CHMP4B, Charged multivesicular body protein 4B, Sus scrofa [F1S4Z2]

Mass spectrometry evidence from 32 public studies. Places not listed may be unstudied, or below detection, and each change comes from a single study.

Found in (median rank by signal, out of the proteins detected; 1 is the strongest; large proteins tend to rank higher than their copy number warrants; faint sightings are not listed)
- skeletal muscle  #82 of 780 (1 study)
- cecum  #300 of 3500 (1 study)
- proximal colon  #370 of 3500 (1 study)
- duodenum  #400 of 3500 (1 study)
- skeletal muscle  #440 of 3000 (1 study)
- ileum  #460 of 3300 (1 study)
- distal colon  #500 of 3200 (1 study)
- jejunum  #530 of 3500 (1 study)
- stomach pylorus  #500 of 3000 (1 study)
- lung  #520 of 2800 (2 studies, 450 to 580)
- endometrium  #800 of 5100 (1 study)
- liver  #840 of 5600 (1 study)
- stomach fundus  #560 of 2400 (1 study)
- granulosa cells  #740 of 3700 (2 studies, 720 to 760)
- IPEC-J2 cells  #620 of 2000 (1 study)
- anterior pituitary cells  #1100 of 6400 (1 study)
- pancreatic ductal organoids  #1400 of 8300 (1 study)
- fermented sausage (Sus scrofa with Lactococcus lactis)  #710 of 1900 (1 study)
- IPEC-J2 cells (Sus scrofa with Salmonella enterica)  #810 of 2100 (1 study)
- heart left ventricle  #1200 of 3500 (1 study)
- peripheral blood mononuclear cells  #1100 of 2800 (1 study)
- left ventricle  #1500 of 5000 (1 study)
- right atrium  #1600 of 5200 (1 study)
- left atrium  #1600 of 5200 (1 study)
- airway leukocytes  #1100 of 2400 (1 study)
- right ventricle  #1700 of 5000 (1 study)
- lung  #1500 of 4200 (2 studies, 1400 to 1700)
- sperm  #990 of 1800 (1 study)
- cerebral cortex  #1700 of 4600 (1 study)
- lung lower lobe  #1400 of 3200 (1 study)
- caudate nucleus  #1900 of 5100 (1 study)
- pancreas  #2200 of 6500 (2 studies, 1500 to 2900)
- breast  #1400 of 2200 (1 study)
- longissimus dorsi muscle  #2200 of 5100 (1 study)
- lung upper lobe  #1700 of 2900 (1 study)
- kidney  #2100 of 3300 (1 study)

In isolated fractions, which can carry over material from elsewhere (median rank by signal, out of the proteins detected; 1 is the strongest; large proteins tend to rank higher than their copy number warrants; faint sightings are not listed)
- stomach, extracellular matrix  #120 of 560 (1 study)
- seminal plasma, extracellular vesicles  #270 of 1500 (4 studies, 120 to 280)
- gastric parietal cells, stimulation-associated vesicles  #690 of 2400 (1 study)

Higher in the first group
- longissimus dorsi muscle of large-body Lijiang pigs | 6 months vs 0 months old, large-body Lijiang pigs | 1.8x (n=3)
- longissimus dorsi muscle of small-body Lijiang pigs | 6 months vs 0 months old, small-body Lijiang pigs | 2x (n=3)